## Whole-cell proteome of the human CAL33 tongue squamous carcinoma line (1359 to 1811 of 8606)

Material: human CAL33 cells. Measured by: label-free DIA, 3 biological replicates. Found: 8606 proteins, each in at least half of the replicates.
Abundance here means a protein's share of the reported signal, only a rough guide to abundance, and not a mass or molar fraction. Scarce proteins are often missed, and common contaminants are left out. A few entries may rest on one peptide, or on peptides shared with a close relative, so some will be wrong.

* U5 small nuclear ribonucleoprotein 40 kDa protein (SNRNP40) [120 ppm]
* Enolase-phosphatase E1 (ENOPH1) [120 ppm]
* Talin-2 (TLN2) [120 ppm]
* Splicing factor 3B subunit 4 (SF3B4) [120 ppm]
* Proteasome subunit beta type-4 (PSMB4) [120 ppm]
* CCR4-NOT transcription complex subunit 1 (CNOT1) [120 ppm]
* Protein unc-45 homolog A (UNC45A) [110 ppm]
* Integrin-linked kinase-associated serine/threonine phosphatase 2C (ILKAP) [110 ppm]
* ER membrane protein complex subunit 6 (EMC6) [110 ppm]
* Tyrosine-protein kinase BAZ1B (BAZ1B) [110 ppm]
* Apoptotic chromatin condensation inducer in the nucleus (ACIN1) [110 ppm]
* Utp12 domain-containing protein (A0A096LPI6) [110 ppm]
* GTPase HRas (HRAS) [110 ppm]
* WW domain-binding protein 11 (WBP11) [110 ppm]
* Transmembrane 9 superfamily member 3 (TM9SF3) [110 ppm]
* Serine/threonine-protein phosphatase PP1-gamma catalytic subunit (PPP1CC) [110 ppm]
* Eukaryotic translation initiation factor 3 subunit J (EIF3J) [110 ppm]
* Protein S100-A9 (S100A9) [110 ppm]
* Translocation protein SEC63 homolog (SEC63) [110 ppm]
* mRNA export factor RAE1 (RAE1) [110 ppm]
* Mitochondrial import inner membrane translocase subunit TIM50 (TIMM50) [110 ppm]
* Vasodilator-stimulated phosphoprotein (VASP) [110 ppm]
* Acireductone dioxygenase (ADI1) [110 ppm]
* Short coiled-coil protein (SCOC) [110 ppm]
* Leucine--tRNA ligase, cytoplasmic (LARS1) [110 ppm]
* Protein transport protein Sec61 subunit beta (SEC61B) [110 ppm]
* Translation machinery-associated protein 7 (TMA7) [110 ppm]
* Guanine nucleotide-binding protein G(i) subunit alpha-1 (GNAI1) [110 ppm]
* Sterol-4-alpha-carboxylate 3-dehydrogenase, decarboxylating (NSDHL) [110 ppm]
* Ribosome-recycling factor, mitochondrial (MRRF) [110 ppm]
* Cysteine and histidine-rich domain-containing protein 1 (CHORDC1) [110 ppm]
* Vacuolar protein sorting-associated protein 18 homolog (VPS18) [110 ppm]
* Cytosolic Fe-S cluster assembly factor NUBP2 (NUBP2) [110 ppm]
* Kinesin light chain 1 (KLC1) [110 ppm]
* Histone H2AX (H2AX) [110 ppm]
* Interferon-induced, double-stranded RNA-activated protein kinase (EIF2AK2) [110 ppm]
* Probable ATP-dependent RNA helicase DDX46 (DDX46) [110 ppm]
* Neudesin (NENF) [110 ppm]
* Tetratricopeptide repeat protein 1 (TTC1) [110 ppm]
* Glycogen phosphorylase, liver form (PYGL) [110 ppm]
* Heat shock 70 kDa protein 14 (HSPA14) [110 ppm]
* Coiled-coil domain-containing protein 50 (CCDC50) [110 ppm]
* Ena/VASP-like protein (EVL) [110 ppm]
* Superoxide dismutase [Mn], mitochondrial (SOD2) [110 ppm]
* Ubiquitin-like-conjugating enzyme ATG3 (ATG3) [110 ppm]
* ADP-ribosylation factor-like protein 3 (ARL3) [110 ppm]
* Large ribosomal subunit protein eL43 (RPL37A) [110 ppm]
* Leucine-rich repeat flightless-interacting protein 1 (LRRFIP1) [110 ppm]
* Prefoldin subunit 4 (PFDN4) [110 ppm]
* Caveolin-1 (CAV1) [110 ppm]
* Neutral cholesterol ester hydrolase 1 (NCEH1) [110 ppm]
* Elongation factor G, mitochondrial (GFM1) [110 ppm]
* eIF5-mimic protein 2 (BZW1) [110 ppm]
* Casein kinase II subunit alpha' (CSNK2A2) [110 ppm]
* U4/U6 small nuclear ribonucleoprotein Prp4 (PRPF4) [110 ppm]
* NFATC2-interacting protein (NFATC2IP) [110 ppm]
* Importin-4 (IPO4) [110 ppm]
* Ubiquitin-like protein ISG15 (ISG15) [110 ppm]
* Ras-related protein Rab-6A (RAB6A) [110 ppm]
* COP9 signalosome complex subunit 3 (COPS3) [110 ppm]
* Transcriptional repressor p66-alpha (GATAD2A) [110 ppm]
* 1-phosphatidylinositol 4,5-bisphosphate phosphodiesterase beta-3 (PLCB3) [110 ppm]
* Tax1-binding protein 3 (TAX1BP3) [110 ppm]
* DNA damage-binding protein 2 (DDB2) [110 ppm]
* Delta(24)-sterol reductase (DHCR24) [110 ppm]
* Major prion protein (PRNP) [110 ppm]
* Histone-arginine methyltransferase CARM1 (CARM1) [110 ppm]
* Transcription initiation factor IIA subunit 1 (GTF2A1) [110 ppm]
* Protein SON (SON) [110 ppm]
* Adapter molecule crk (CRK) [110 ppm]
* Cell cycle and apoptosis regulator protein 2 (CCAR2) [110 ppm]
* Splicing factor 3A subunit 3 (SF3A3) [110 ppm]
* Protein PAXX (PAXX) [110 ppm]
* Polyribonucleotide nucleotidyltransferase 1, mitochondrial (PNPT1) [110 ppm]
* DnaJ homolog subfamily C member 13 (DNAJC13) [110 ppm]
* Sorting and assembly machinery component 50 homolog (SAMM50) [110 ppm]
* Protein NDRG3 (NDRG3) [110 ppm]
* Pleckstrin homology-like domain family B member 2 (PHLDB2) [110 ppm]
* E3 ubiquitin-protein ligase RNF126 (RNF126) [110 ppm]
* Synaptogyrin-2 (SYNGR2) [110 ppm]
* Mitochondrial 2-oxoglutarate/malate carrier protein (SLC25A11) [110 ppm]
* COP9 signalosome complex subunit 8 (COPS8) [110 ppm]
* Fibronectin (FN1) [110 ppm]
* Hsp70-binding protein 1 (HSPBP1) [110 ppm]
* Acylamino-acid-releasing enzyme (APEH) [110 ppm]
* Serine/threonine-protein kinase PAK 1 (PAK1) [110 ppm]
* Transcription and mRNA export factor ENY2 (ENY2) [110 ppm]
* Histone deacetylase 2 (HDAC2) [110 ppm]
* Periplakin (PPL) [110 ppm]
* Small nuclear ribonucleoprotein F (SNRPF) [110 ppm]
* Choline/ethanolaminephosphotransferase 1 (CEPT1) [110 ppm]
* 5'-nucleotidase (NT5E) [110 ppm]
* Methionine--tRNA ligase, cytoplasmic (MARS1) [110 ppm]
* V-type proton ATPase subunit d 1 (ATP6V0D1) [110 ppm]
* Complex I assembly factor ACAD9, mitochondrial (ACAD9) [110 ppm]
* Ubiquitin-conjugating enzyme E2 H (UBE2H) [110 ppm]
* Nuclear pore complex protein Nup153 (NUP153) [110 ppm]
* Ribulose-phosphate 3-epimerase (RPE) [110 ppm]
* Cleavage stimulation factor subunit 2 (CSTF2) [110 ppm]
* ATP synthase F(0) complex subunit e, mitochondrial (ATP5ME) [110 ppm]
* Phosphopentomutase (PGM2) [110 ppm]
* Myosin-14 (MYH14) [110 ppm]
* Ubiquitin-conjugating enzyme E2 A (UBE2A) [110 ppm]
* Serine/threonine-protein kinase OSR1 (OXSR1) [110 ppm]
* Small ubiquitin-related modifier 2 (SUMO2) [110 ppm]
* Nucleoporin p54 (NUP54) [110 ppm]
* DNA mismatch repair protein Msh6 (MSH6) [110 ppm]
* GRB10-interacting GYF protein 2 (GIGYF2) [110 ppm]
* Parathymosin (PTMS) [110 ppm]
* Protein CutA (CUTA) [110 ppm]
* Uncharacterized protein C11orf98 (C11orf98) [110 ppm]
* Protein canopy homolog 2 (CNPY2) [110 ppm]
* Cysteine and glycine-rich protein 1 (CSRP1) [110 ppm]
* Adipocyte plasma membrane-associated protein (APMAP) [110 ppm]
* Ubiquitin carboxyl-terminal hydrolase isozyme L3 (UCHL3) [110 ppm]
* Paraspeckle component 1 (PSPC1) [110 ppm]
* MAGUK p55 subfamily member 7 (MPP7) [110 ppm]
* Methyl-CpG-binding domain protein 3 (MBD3) [110 ppm]
* ADP-ribosylation factor GTPase-activating protein 2 (ARFGAP2) [100 ppm]
* Tensin-4 (TNS4) [100 ppm]
* ATP synthase peripheral stalk subunit OSCP, mitochondrial (ATP5PO) [100 ppm]
* ATP synthase F(0) complex subunit k, mitochondrial (ATP5MK) [100 ppm]
* Torsin-1A-interacting protein 1 (TOR1AIP1) [100 ppm]
* Voltage-gated monoatomic cation channel TMEM109 (TMEM109) [100 ppm]
* Polypeptide N-acetylgalactosaminyltransferase 2 (GALNT2) [100 ppm]
* Cullin-3 (CUL3) [100 ppm]
* Nectin-2 (NECTIN2) [100 ppm]
* Adipose-secreted signaling protein (ADISSP) [100 ppm]
* Beta-2-microglobulin (B2M) [100 ppm]
* NAD(P)H-hydrate epimerase (NAXE) [100 ppm]
* Secretory carrier-associated membrane protein 3 (SCAMP3) [100 ppm]
* Nuclear pore complex protein Nup155 (NUP155) [100 ppm]
* Small ribosomal subunit protein mS27 (MRPS27) [100 ppm]
* Ras-related protein Rab-18 (RAB18) [100 ppm]
* DNA methyltransferase 1-associated protein 1 (DMAP1) [100 ppm]
* AP-3 complex subunit beta-1 (AP3B1) [100 ppm]
* Peptidyl-prolyl cis-trans isomerase H (PPIH) [100 ppm]
* Kynurenine--oxoglutarate transaminase 3 (KYAT3) [100 ppm]
* Transmembrane 9 superfamily member 2 (TM9SF2) [100 ppm]
* 26S proteasome non-ATPase regulatory subunit 5 (PSMD5) [100 ppm]
* Caspase-4 (CASP4) [100 ppm]
* CD109 antigen (CD109) [100 ppm]
* Fanconi anemia group D2 protein (FANCD2) [100 ppm]
* Cytospin-B (SPECC1) [100 ppm]
* Lipoma-preferred partner (LPP) [100 ppm]
* Tropomodulin-3 (TMOD3) [100 ppm]
* Phenylalanine--tRNA ligase alpha subunit (FARSA) [100 ppm]
* F-box-like/WD repeat-containing protein TBL1XR1 (TBL1XR1) [100 ppm]
* Acetyl-CoA acetyltransferase, cytosolic (ACAT2) [100 ppm]
* Microtubule-actin cross-linking factor 1, isoforms 1/2/3/5 (MACF1) [100 ppm]
* Histone acetyltransferase type B catalytic subunit (HAT1) [100 ppm]
* Importin subunit alpha-3 (KPNA4) [100 ppm]
* Syntenin-1 (SDCBP) [100 ppm]
* Large ribosomal subunit protein mL37 (MRPL37) [100 ppm]
* Survival of motor neuron-related-splicing factor 30 (SMNDC1) [100 ppm]
* LEM domain-containing protein 2 (LEMD2) [100 ppm]
* Exosome complex component 10 (EXOSC10) [100 ppm]
* WD repeat-containing protein 43 (WDR43) [100 ppm]
* Ribosome biogenesis protein WDR12 (WDR12) [100 ppm]
* 26S proteasome non-ATPase regulatory subunit 4 (PSMD4) [100 ppm]
* N-terminal Xaa-Pro-Lys N-methyltransferase 1 (NTMT1) [100 ppm]
* Nck-associated protein 1 (NCKAP1) [100 ppm]
* Ras GTPase-activating-like protein IQGAP2 (IQGAP2) [100 ppm]
* Leucine zipper protein 1 (LUZP1) [100 ppm]
* Eukaryotic translation elongation factor 1 epsilon-1 (EEF1E1) [100 ppm]
* Multidrug resistance-associated protein 1 (ABCC1) [100 ppm]
* Pyrroline-5-carboxylate reductase 3 (PYCR3) [100 ppm]
* CD44 antigen (CD44) [100 ppm]
* Phosphoglucomutase-1 (PGM1) [100 ppm]
* Zinc finger protein 706 (ZNF706) [100 ppm]
* Interleukin-13 receptor subunit alpha-2 (IL13RA2) [100 ppm]
* Caveolae-associated protein 3 (CAVIN3) [100 ppm]
* Cyclin-dependent kinase 11B (CDK11B) [100 ppm]
* Glutamine--fructose-6-phosphate aminotransferase [isomerizing] 1 (GFPT1) [100 ppm]
* WD repeat-containing protein 11 (WDR11) [100 ppm]
* Arf-GAP with Rho-GAP domain, ANK repeat and PH domain-containing protein 3 (ARAP3) [100 ppm]
* Protein phosphatase methylesterase 1 (PPME1) [100 ppm]
* AP-3 complex subunit sigma-1 (AP3S1) [100 ppm]
* Pyruvate carboxylase, mitochondrial (PC) [100 ppm]
* Phosducin-like protein 3 (PDCL3) [100 ppm]
* LRP chaperone MESD (MESD) [100 ppm]
* Mitochondrial inner membrane protein OXA1L (OXA1L) [100 ppm]
* High affinity cationic amino acid transporter 1 (SLC7A1) [99 ppm]
* NADH dehydrogenase [ubiquinone] 1 beta subcomplex subunit 2, mitochondrial (NDUFB2) [99 ppm]
* Mitochondrial import inner membrane translocase subunit Tim9 (TIMM9) [99 ppm]
* PDZ domain-containing protein GIPC1 (GIPC1) [99 ppm]
* Golgi reassembly-stacking protein 2 (GORASP2) [99 ppm]
* Aflatoxin B1 aldehyde reductase member 2 (AKR7A2) [99 ppm]
* Insulin-degrading enzyme (IDE) [99 ppm]
* Calcineurin B homologous protein 1 (CHP1) [99 ppm]
* Small ribosomal subunit protein mS29 (DAP3) [98 ppm]
* DNA repair protein RAD50 (RAD50) [98 ppm]
* Adenylate kinase isoenzyme 5 (AK5) [98 ppm]
* ELAV-like protein 2 (ELAVL2) [98 ppm]
* Retinaldehyde dehydrogenase 3 (ALDH1A3) [98 ppm]
* NudC domain-containing protein 2 (NUDCD2) [98 ppm]
* Terminal uridylyltransferase 7 (TUT7) [98 ppm]
* Ribosome production factor 2 homolog (RPF2) [98 ppm]
* 26S proteasome non-ATPase regulatory subunit 3 (PSMD3) [98 ppm]
* Thioredoxin-related transmembrane protein 2 (TMX2) [98 ppm]
* UDP-glucose:glycoprotein glucosyltransferase 1 (UGGT1) [98 ppm]
* Pre-mRNA-processing factor 6 (PRPF6) [97 ppm]
* Synapse-associated protein 1 (SYAP1) [97 ppm]
* Tyrosine-protein phosphatase non-receptor type 11 (PTPN11) [97 ppm]
* pre-mRNA 3' end processing protein WDR33 (WDR33) [97 ppm]
* Ubiquitin domain-containing protein UBFD1 (UBFD1) [97 ppm]
* Cell division cycle protein 27 homolog (CDC27) [97 ppm]
* Splicing factor 1 (SF1) [97 ppm]
* GTPase-activating protein and VPS9 domain-containing protein 1 (GAPVD1) [97 ppm]
* U4/U6 small nuclear ribonucleoprotein Prp3 (PRPF3) [97 ppm]
* Vacuolar protein sorting-associated protein VTA1 homolog (VTA1) [97 ppm]
* Oligosaccharyltransferase complex subunit OSTC (OSTC) [97 ppm]
* Isocitrate dehydrogenase [NAD] subunit beta, mitochondrial (IDH3B) [97 ppm]
* Reticulocalbin-2 (RCN2) [96 ppm]
* E3 SUMO-protein ligase RanBP2 (RANBP2) [96 ppm]
* Transforming acidic coiled-coil-containing protein 1 (TACC1) [96 ppm]
* Zinc finger CCCH domain-containing protein 15 (ZC3H15) [96 ppm]
* Leucine-rich repeat and calponin homology domain-containing protein 1 (LRCH1) [96 ppm]
* Renin receptor (ATP6AP2) [96 ppm]
* Transcriptional regulator protein Pur-beta (PURB) [96 ppm]
* 5-hydroxymethyl-dUMP N-hydrolase (DNPH1) [96 ppm]
* SUN domain-containing protein 1 (SUN1) [96 ppm]
* Elongation factor Ts, mitochondrial (TSFM) [96 ppm]
* Synaptobrevin homolog YKT6 (YKT6) [96 ppm]
* Protein MIX23 (MIX23) [96 ppm]
* Multifunctional protein CAD (CAD) [96 ppm]
* Zinc finger and BTB domain-containing protein 7A (ZBTB7A) [96 ppm]
* Nuclear pore complex protein Nup160 (NUP160) [95 ppm]
* Apolipoprotein L2 (APOL2) [95 ppm]
* DNA polymerase delta catalytic subunit (POLD1) [95 ppm]
* Follicle-stimulating hormone receptor (FSHR) [95 ppm]
* Deoxyribose-phosphate aldolase (DERA) [95 ppm]
* N-alpha-acetyltransferase 10 (NAA10) [95 ppm]
* COP9 signalosome complex subunit 1 (GPS1) [95 ppm]
* Calcium-binding protein 39 (CAB39) [95 ppm]
* Probable ATP-dependent RNA helicase DDX23 (DDX23) [95 ppm]
* Pre-mRNA-processing factor 40 homolog A (PRPF40A) [95 ppm]
* 26S proteasome non-ATPase regulatory subunit 12 (PSMD12) [95 ppm]
* Beta-hexosaminidase subunit beta (HEXB) [95 ppm]
* Heterogeneous nuclear ribonucleoprotein H2 (HNRNPH2) [95 ppm]
* Hydroxysteroid dehydrogenase-like protein 2 (HSDL2) [95 ppm]
* Pyridoxal-dependent decarboxylase domain-containing protein 1 (PDXDC1) [95 ppm]
* Abl interactor 1 (ABI1) [95 ppm]
* 3'(2'),5'-bisphosphate nucleotidase 1 (BPNT1) [95 ppm]
* Tensin-1 (TNS1) [95 ppm]
* Apoptotic protease-activating factor 1 (APAF1) [95 ppm]
* Polymerase delta-interacting protein 2 (POLDIP2) [95 ppm]
* Peptidyl-prolyl cis-trans isomerase D (PPID) [94 ppm]
* CAAX prenyl protease 1 homolog (ZMPSTE24) [94 ppm]
* Actin-binding LIM protein 1 (ABLIM1) [94 ppm]
* Mitochondrial import inner membrane translocase subunit Tim13 (TIMM13) [94 ppm]
* LINE-1 retrotransposable element ORF1 protein (L1RE1) [94 ppm]
* Large ribosomal subunit protein uL29m (MRPL47) [94 ppm]
* RNA-binding protein 12 (RBM12) [94 ppm]
* Nuclear receptor coactivator 5 (NCOA5) [94 ppm]
* Adenylate kinase 4, mitochondrial (AK4) [94 ppm]
* Aldo-keto reductase family 1 member C1 (AKR1C1) [94 ppm]
* Very-long-chain (3R)-3-hydroxyacyl-CoA dehydratase 3 (HACD3) [94 ppm]
* Coiled-coil domain-containing protein 71L (CCDC71L) [94 ppm]
* Reticulocalbin-1 (RCN1) [94 ppm]
* Adaptin ear-binding coat-associated protein 2 (NECAP2) [94 ppm]
* ATP-dependent DNA helicase Q5 (RECQL5) [94 ppm]
* Insulin-like growth factor 2 mRNA-binding protein 2 (IGF2BP2) [94 ppm]
* Charged multivesicular body protein 2a (CHMP2A) [94 ppm]
* Bystin (BYSL) [94 ppm]
* Importin-9 (IPO9) [94 ppm]
* UBX domain-containing protein 4 (UBXN4) [94 ppm]
* Enhancer of mRNA-decapping protein 3 (EDC3) [93 ppm]
* cAMP-dependent protein kinase type I-alpha regulatory subunit (PRKAR1A) [93 ppm]
* Protein scribble homolog (SCRIB) [93 ppm]
* Protein RER1 (RER1) [93 ppm]
* Activating signal cointegrator 1 (TRIP4) [93 ppm]
* Coatomer subunit epsilon (COPE) [93 ppm]
* Transcription factor HIVEP2 (HIVEP2) [93 ppm]
* Protein transport protein Sec16A (SEC16A) [93 ppm]
* Pre-mRNA-splicing factor ISY1 homolog (ISY1) [93 ppm]
* Beta-catenin-like protein 1 (CTNNBL1) [93 ppm]
* V-type proton ATPase subunit F (ATP6V1F) [93 ppm]
* Interleukin-18 (IL18) [93 ppm]
* Ran-binding protein 3 (RANBP3) [92 ppm]
* Dynamin-like GTPase OPA1, mitochondrial (OPA1) [92 ppm]
* Sulfiredoxin-1 (SRXN1) [92 ppm]
* Copper transport protein ATOX1 (ATOX1) [92 ppm]
* PCNA-associated factor (PCLAF) [92 ppm]
* Medium-chain specific acyl-CoA dehydrogenase, mitochondrial (ACADM) [92 ppm]
* Aldo-keto reductase family 1 member B1 (AKR1B1) [92 ppm]
* Integrin alpha-3 (ITGA3) [92 ppm]
* Ubiquitin-like protein 5 (UBL5) [92 ppm]
* Endophilin-B1 (SH3GLB1) [92 ppm]
* Aldo-keto reductase family 1 member A1 (AKR1A1) [92 ppm]
* Protein Red (IK) [92 ppm]
* AP-2 complex subunit sigma (AP2S1) [92 ppm]
* V-type proton ATPase subunit E 1 (ATP6V1E1) [91 ppm]
* Trafficking protein particle complex subunit 3 (TRAPPC3) [91 ppm]
* 7-dehydrocholesterol reductase (DHCR7) [91 ppm]
* Sickle tail protein homolog (KIAA1217) [91 ppm]
* KN motif and ankyrin repeat domain-containing protein 2 (KANK2) [91 ppm]
* Partner of Y14 and mago (PYM1) [91 ppm]
* Focal adhesion kinase 1 (PTK2) [91 ppm]
* Nucleolar complex protein 2 homolog (NOC2L) [91 ppm]
* Charged multivesicular body protein 5 (CHMP5) [91 ppm]
* Importin subunit alpha-4 (KPNA3) [91 ppm]
* Nucleoporin NUP35 (NUP35) [90 ppm]
* Nucleoporin NUP188 (NUP188) [90 ppm]
* Phosphopantothenate--cysteine ligase (PPCS) [90 ppm]
* RRP15-like protein (RRP15) [90 ppm]
* Chaperone Ric-8A (RIC8A) [90 ppm]
* Phosphatidylinositol transfer protein alpha isoform (PITPNA) [90 ppm]
* Nuclear autoantigen Sp-100 (SP100) [90 ppm]
* Attractin (ATRN) [90 ppm]
* Transmembrane protein 120A (TMEM120A) [90 ppm, seen in 2 of 3]
* RNA cytidine acetyltransferase (NAT10) [90 ppm]
* Acetyl-CoA carboxylase 1 (ACACA) [90 ppm]
* ADP-ribosylhydrolase ARH3 (ADPRS) [90 ppm]
* Low-density lipoprotein receptor (LDLR) [90 ppm]
* Uridine phosphorylase 1 (UPP1) [89 ppm]
* B-cell receptor-associated protein 31 (BCAP31) [89 ppm]
* Prolyl 4-hydroxylase subunit alpha-1 (P4HA1) [89 ppm]
* 3-mercaptopyruvate sulfurtransferase (MPST) [89 ppm]
* Ankyrin repeat domain-containing protein 2 (ANKRD2) [89 ppm]
* AP-2 complex subunit alpha-1 (AP2A1) [89 ppm]
* Importin subunit alpha-5 (KPNA1) [89 ppm]
* Supervillin (SVIL) [89 ppm]
* Agrin (AGRN) [89 ppm]
* Catenin beta-1 (CTNNB1) [89 ppm]
* Serine/threonine-protein phosphatase 5 (PPP5C) [89 ppm]
* PRA1 family protein 3 (ARL6IP5) [89 ppm]
* c-Myc-binding protein (MYCBP) [89 ppm]
* MOB kinase activator 1B (MOB1B) [89 ppm]
* Ras-related protein Ral-A (RALA) [89 ppm]
* U3 small nucleolar RNA-associated protein 18 homolog (UTP18) [89 ppm]
* Retinol dehydrogenase 10 (RDH10) [89 ppm]
* Protein MEMO1 (MEMO1) [88 ppm]
* Xaa-Pro dipeptidase (PEPD) [88 ppm]
* Thrombospondin-1 (THBS1) [88 ppm]
* Actin-binding protein WASF2 (WASF2) [88 ppm]
* Lipopolysaccharide-responsive and beige-like anchor protein (LRBA) [88 ppm]
* Splicing factor 45 (RBM17) [88 ppm]
* ATP-dependent 6-phosphofructokinase, liver type (PFKL) [88 ppm]
* DnaJ homolog subfamily C member 11 (DNAJC11) [88 ppm]
* Aspartate--tRNA ligase, mitochondrial (DARS2) [88 ppm]
* Golgi to ER traffic protein 4 homolog (GET4) [88 ppm]
* RCC1 and BTB domain-containing protein 1 (RCBTB1) [88 ppm, seen in 2 of 3]
* Neuropilin-2 (NRP2) [88 ppm]
* von Willebrand factor A domain-containing protein 8 (VWA8) [88 ppm]
* Large ribosomal subunit protein mL43 (MRPL43) [88 ppm]
* ATP-dependent RNA helicase DDX54 (DDX54) [88 ppm]
* DCN1-like protein 1 (DCUN1D1) [87 ppm]
* Tumor necrosis factor alpha-induced protein 8 (TNFAIP8) [87 ppm]
* Ribose-phosphate pyrophosphokinase 2 (PRPS2) [87 ppm]
* E3 ubiquitin-protein ligase UHRF2 (UHRF2) [87 ppm]
* Condensin complex subunit 1 (NCAPD2) [87 ppm]
* Growth factor receptor-bound protein 2 (GRB2) [87 ppm]
* NADH dehydrogenase [ubiquinone] 1 alpha subcomplex subunit 8 (NDUFA8) [87 ppm]
* THO complex subunit 2 (THOC2) [87 ppm]
* Host cell factor 1 (HCFC1) [87 ppm]
* Poly(A)-specific ribonuclease PARN (PARN) [87 ppm]
* GTP-binding protein Rheb (RHEB) [87 ppm]
* Heterochromatin protein 1-binding protein 3 (HP1BP3) [87 ppm]
* Charged multivesicular body protein 1a (CHMP1A) [87 ppm]
* FMR1-interacting protein NUFIP2 (NUFIP2) [87 ppm]
* Aldo-keto reductase family 1 member C2 (AKR1C2) [87 ppm]
* Proteasomal ubiquitin receptor ADRM1 (ADRM1) [87 ppm]
* Dolichyl-diphosphooligosaccharide--protein glycosyltransferase subunit STT3B (STT3B) [86 ppm]
* Cytochrome c oxidase assembly factor 3 homolog, mitochondrial (COA3) [86 ppm]
* Ankyrin repeat and sterile alpha motif domain-containing protein 1B (ANKS1B) [86 ppm]
* Proline-, glutamic acid- and leucine-rich protein 1 (PELP1) [86 ppm]
* Enhancer of mRNA-decapping protein 4 (EDC4) [86 ppm]
* DNA dC->dU-editing enzyme APOBEC-3C (APOBEC3C) [86 ppm]
* Cell division cycle 5-like protein (CDC5L) [86 ppm]
* Tubulin gamma-1 chain (TUBG1) [85 ppm]
* Sorting nexin-1 (SNX1) [85 ppm]
* Ribosomal protein uL30-like (RPL7L1) [85 ppm]
* U4/U6 small nuclear ribonucleoprotein Prp31 (PRPF31) [85 ppm]
* Protein enabled homolog (ENAH) [85 ppm]
* Malonate--CoA ligase ACSF3, mitochondrial (ACSF3) [85 ppm]
* Centrosomal protein of 170 kDa protein B (CEP170B) [85 ppm]
* Sister chromatid cohesion protein DCC1 (DSCC1) [85 ppm]
* ADP-ribosylation factor 5 (ARF5) [85 ppm]
* Neurochondrin (NCDN) [85 ppm]
* Thyroid receptor-interacting protein 11 (TRIP11) [85 ppm]
* Nuclear pore complex protein Nup133 (NUP133) [85 ppm]
* Paired mesoderm homeobox protein 2B (PHOX2B) [85 ppm]
* Trans-Golgi network integral membrane protein 2 (TGOLN2) [85 ppm]
* Lysosome membrane protein 2 (SCARB2) [85 ppm]
* COP9 signalosome complex subunit 6 (COPS6) [84 ppm]
* Structural maintenance of chromosomes flexible hinge domain-containing protein 1 (SMCHD1) [84 ppm]
* NADH dehydrogenase [ubiquinone] iron-sulfur protein 8, mitochondrial (NDUFS8) [84 ppm]
* Arf-GAP domain and FG repeat-containing protein 1 (AGFG1) [84 ppm]
* ATP-dependent translocase ABCB1 (ABCB1) [84 ppm, seen in 2 of 3]
* Phosphoribosylformylglycinamidine synthase (PFAS) [84 ppm]
* Nuclear pore glycoprotein p62 (NUP62) [84 ppm]
* Large ribosomal subunit protein mL50 (MRPL50) [84 ppm]
* AH receptor-interacting protein (AIP) [84 ppm]
* Nucleoporin Nup43 (NUP43) [84 ppm]
* pre-rRNA 2'-O-ribose RNA methyltransferase FTSJ3 (FTSJ3) [84 ppm]
* Serine/threonine-protein phosphatase 4 regulatory subunit 1 (PPP4R1) [84 ppm]
* Ubiquinone biosynthesis monooxygenase COQ6, mitochondrial (COQ6) [84 ppm]
* Serine/threonine-protein phosphatase 4 catalytic subunit (PPP4C) [84 ppm]
* NADH dehydrogenase [ubiquinone] 1 alpha subcomplex subunit 10, mitochondrial (NDUFA10) [84 ppm]
* DNA-directed RNA polymerases I and III subunit RPAC1 (POLR1C) [84 ppm]
* Large ribosomal subunit protein uL4m (MRPL4) [84 ppm]
* Protein RRP5 homolog (PDCD11) [84 ppm]
* Clathrin light chain A (CLTA) [84 ppm]
* Large ribosomal subunit protein mL38 (MRPL38) [83 ppm]
* Small ribosomal subunit protein uS14 (RPS29) [83 ppm]
* LIM domain only protein 7 (LMO7) [83 ppm]
* DNL-type zinc finger protein (DNLZ) [83 ppm]
* E3 ubiquitin-protein ligase BRE1B (RNF40) [83 ppm]
* Ragulator complex protein LAMTOR5 (LAMTOR5) [83 ppm]
* UBX domain-containing protein 7 (UBXN7) [83 ppm]
* RNA-binding protein 28 (RBM28) [83 ppm]
* N-acetylgalactosaminyltransferase 7 (GALNT7) [83 ppm]
* Liprin-beta-1 (PPFIBP1) [83 ppm]
* Lon protease homolog, mitochondrial (LONP1) [83 ppm]
* Zinc phosphodiesterase ELAC protein 2 (ELAC2) [83 ppm]
* U4/U6.U5 tri-snRNP-associated protein 1 (SART1) [82 ppm]
* 5'-nucleotidase domain-containing protein 1 (NT5DC1) [82 ppm]
* Hippocalcin-like protein 1 (HPCAL1) [82 ppm]
* Ubiquitin-conjugating enzyme E2 Z (UBE2Z) [82 ppm]
* Large ribosomal subunit protein mL53 (MRPL53) [82 ppm]
* 2-hydroxyacyl-CoA lyase 2 (ILVBL) [82 ppm]
* Large ribosomal subunit protein uL13m (MRPL13) [82 ppm]
* Probable ATP-dependent RNA helicase DDX56 (DDX56) [82 ppm]
* Proline-rich protein 12 (PRR12) [82 ppm]
* RNA polymerase II-associated factor 1 homolog (PAF1) [82 ppm]
* Charged multivesicular body protein 3 (CHMP3) [82 ppm]
* Small COPII coat GTPase SAR1A (SAR1A) [82 ppm]
* Tyrosine-protein kinase Fyn (FYN) [82 ppm]
* Leucyl-cystinyl aminopeptidase (LNPEP) [82 ppm]
* Persulfide dioxygenase ETHE1, mitochondrial (ETHE1) [82 ppm]
* Serpin B6 (SERPINB6) [81 ppm]
* Mitochondrial carrier homolog 1 (MTCH1) [81 ppm]
* Nuclear pore complex protein Nup205 (NUP205) [81 ppm]
* Atlastin-2 (ATL2) [81 ppm]
* Nitric oxide synthase-interacting protein (NOSIP) [81 ppm]
* Zinc finger RNA-binding protein (ZFR) [81 ppm]
* Sister chromatid cohesion protein PDS5 homolog A (PDS5A) [81 ppm]
* Nuclear factor NF-kappa-B p105 subunit (NFKB1) [81 ppm]
* Translocator protein (TSPO) [81 ppm]
* Cytosolic Fe-S cluster assembly factor NUBP1 (NUBP1) [80 ppm]
* Outer mitochondrial transmembrane helix translocase (ATAD1) [80 ppm]
* Dynactin subunit 1 (DCTN1) [80 ppm]
* SLAIN motif-containing protein 2 (SLAIN2) [80 ppm]
* Nucleolar protein 6 (NOL6) [80 ppm]
* ATP-dependent Clp protease proteolytic subunit, mitochondrial (CLPP) [80 ppm]
* Polyglutamine-binding protein 1 (PQBP1) [80 ppm]
* Integrin beta-4 (ITGB4) [80 ppm]
* Quinone oxidoreductase PIG3 (TP53I3) [80 ppm]
* AP-1 complex subunit gamma-1 (AP1G1) [80 ppm]
* Metaxin-2 (MTX2) [80 ppm]
* COP9 signalosome complex subunit 2 (COPS2) [80 ppm]
* L-aminoadipate-semialdehyde dehydrogenase-phosphopantetheinyl transferase (AASDHPPT) [80 ppm]